Ser-Leu

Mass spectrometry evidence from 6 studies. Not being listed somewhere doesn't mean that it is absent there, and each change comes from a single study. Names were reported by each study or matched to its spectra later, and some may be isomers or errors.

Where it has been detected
- blood serum (Homo sapiens); 3 studies
- intestinal lumen (Homo sapiens); 1 study
- stool (Homo sapiens); 1 study
- urine (Homo sapiens); 1 study
- feces (Mus musculus); 1 study
- kidney (Rattus norvegicus); 1 study
- lung (Rattus norvegicus); 1 study
- liver (Rattus norvegicus); 1 study
- white adipose tissue (Rattus norvegicus); 1 study

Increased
- gallstone disease with Liver-Gallbladder Damp-Heat syndrome vs healthy — serum of adult humans with gallstone disease vs serum of adult humans — 1.7× (n=28)

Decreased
- grain-based chow vs low-fiber purified diet, both with anti-PD-1 — feces of female C57BL/6J mice bearing subcutaneous tumors — 14× (n=6)
- high-cellulose purified diet vs low-fiber purified diet, both with anti-PD-1 — feces of female C57BL/6J mice bearing subcutaneous tumors — 5.2× (n=6)
- high-cellulose purified diet with 1.9% inulin vs low-fiber purified diet, both with anti-PD-1 — feces of female C57BL/6J mice bearing subcutaneous tumors — 5.7× (n=6)
- high-cellulose purified diet with 8% inulin vs low-fiber purified diet, both with anti-PD-1 — feces of female C57BL/6J mice bearing subcutaneous tumors — 4.6× (n=6)